Akkermansia muciniphila Amuc_1101 (Cell division protein FtsA)

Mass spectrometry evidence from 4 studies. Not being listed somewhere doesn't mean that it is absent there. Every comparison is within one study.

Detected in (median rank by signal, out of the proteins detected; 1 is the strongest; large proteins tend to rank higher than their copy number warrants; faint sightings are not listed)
cultured cells  no. 160 of 710 (3 studies, 62 to 170)
feces (Mus musculus with Bacteroides caecimuris with Akkermansia muciniphila)  no. 1100 of 3900 (1 study)

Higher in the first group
added Akkermansia muciniphila vs Bacteroides caecimuris alone, in control mice [feces of gnotobiotic mice colonized with Bacteroides caecimuris]: quantified only in wild type, +Akkermansia (n=6)
added Akkermansia muciniphila vs Bacteroides caecimuris alone, in Hsp60-deleted mice [feces of gnotobiotic mice colonized with Bacteroides caecimuris]: quantified only in Hsp60 deletion, +Akkermansia (n=6)